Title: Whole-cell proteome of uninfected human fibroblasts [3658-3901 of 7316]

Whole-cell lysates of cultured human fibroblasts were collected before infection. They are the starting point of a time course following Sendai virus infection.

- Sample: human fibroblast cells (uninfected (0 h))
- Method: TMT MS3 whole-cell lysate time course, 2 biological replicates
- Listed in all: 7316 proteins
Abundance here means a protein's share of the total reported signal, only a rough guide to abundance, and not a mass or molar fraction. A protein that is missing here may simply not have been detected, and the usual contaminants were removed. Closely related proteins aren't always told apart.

gene name	abundance (ppm)
GINS4	67
IRS1	67
CHID1	67
RBBP9	67
NCDN	67
IMP4	67
RARS2	67
MCU	67
TEX264	67
TAP1	67
POLR3E	67
MB21D2	67
GAR1	67
NAV3	67
GTF3C3	67
H1-4	67
BRCC3	67
TRAFD1	67
PNISR	67
GNB1L	67
ANTXR1	67
ZNF800	67
FCHSD1	67
CASP7	66
SYNRG	66
GGA1	66
NAGA	66
LCMT1	66
ADAM17	66
EIF4ENIF1	66
HS1BP3	66
FTSJ1	66
RMDN3	66
PHC2	66
MKRN2	66
STK25	66
VAMP7	66
PRPSAP2	66
SNF8	66
RIN2	66
TRADD	66
POLE	66
USP36	66
RAB2A	66
ATP11B	66
RCOR3	66
NUDCD3	66
BRD8	66
CISD1	66
PTPRM	66
SLC25A11	66
PYCR2	66
POLDIP2	66
SGCB	66
TRAF2	66
WDR77	66
ARMC6	66
FBXO30	66
DCK	66
MAP3K3	66
MAB21L2	66
C1QBP	66
SFXN3	66
GPX4	66
EHMT1	66
TEAD3	65
GATAD2B	65
MRPL11	65
ANTXR2	65
GALM	65
CAMK2G	65
POLR2J	65
MEAK7	65
MAP3K7	65
LOXL3	65
AK5	65
CDK5	65
THOC7	65
GNPDA2	65
FDX1	65
CEP290	65
ENDOD1	65
PIKFYVE	65
NDRG3	65
ELOC	65
DDX31	65
SPTY2D1	65
TNIP1	65
RHEB	65
FNBP4	65
HLA-B	65
NDUFB6	65
WASHC3	65
LRRC57	65
MSRB3	65
EXT2	65
ARAF	65
PARVB	65
AURKB	64
ZNF384	64
MAD2L1	64
RABL3	64
TGS1	64
RBFOX2	64
STK4	64
DNAJC25	64
RHOG	64
SETD7	64
USP19	64
TNFAIP3	64
DCN	64
PLEKHG2	64
LIG4	64
FAHD1	64
GUK1	64
ITPRIP	64
CNRIP1	64
PIGT	64
EMC2	64
BCKDHB	64
NR2C2	64
NT5C2	64
CCDC134	64
CHMP6	64
DENR	64
IGFBP3	64
MED15	64
MRPL41	64
COIL	64
ANKRD52	64
TRAF5	64
PJA2	64
PALS1	64
YJU2	64
MRPS2	64
SPIN1	64
ABHD10	64
NDUFB10	64
PHF1	64
DAGLB	63
SLC30A9	63
GMFB	63
CTU2	63
PRKAR1B	63
ZMYM2	63
CHAF1B	63
PNO1	63
NCOA4	63
NAA16	63
RAP2B	63
C9orf78	63
PARG	63
FIBP	63
PRNP	63
UNK	63
CNOT2	63
NPTN	63
BLOC1S3	63
DECR2	63
TARS2	63
RAB31	63
ADCY9	63
ENOPH1	63
ATG5	63
CDCA3	63
EMSY	63
SECISBP2L	63
GOSR1	63
SLC25A6	63
AKT3	63
ATP11C	63
REEP3	63
BMP2K	63
DIMT1	63
HSPB8	63
PKLR	63
PTPN21	63
TIMM13	63
RAB5A	63
ATAD1	62
DUSP12	62
OSBPL9	62
TRUB1	62
SDF2L1	62
DCAF7	62
POLR2C	62
RPL7L1	62
PLEKHA2	62
RPS6KA1	62
ROBO2	62
UPF3B	62
PLCD3	62
CHP1	62
MPP1	62
AMFR	62
TPBG	62
INPP5F	62
GPAT4	62
BUD31	62
MRI1	62
NDUFA2	62
DDX3Y	62
OCRL	62
ASAH1	62
MOCOS	62
STEEP1	62
MNT	62
ATE1	62
PIGG	62
PMVK	62
ARHGEF28	62
MVB12A	62
TTPAL	62
TST	62
RTN3	62
TMEM131	61
ACAD11	61
TRMT2A	61
TBL1X	61
MED4	61
SCO1	61
CASP1	61
TXNRD2	61
SLC38A2	61
NOL9	61
TIMMDC1	61
SCARF2	61
GALNT7	61
FER	61
ARF6	61
UBE2C	61
TNFAIP2	61
PRPF38B	61
STAMBPL1	61
EPHB2	61
NOB1	61
SEC11A	61
CENPB	61
DDX49	61
RP2	61
GALNS	61
PRMT3	61
H2AC11	60
GTF2B	60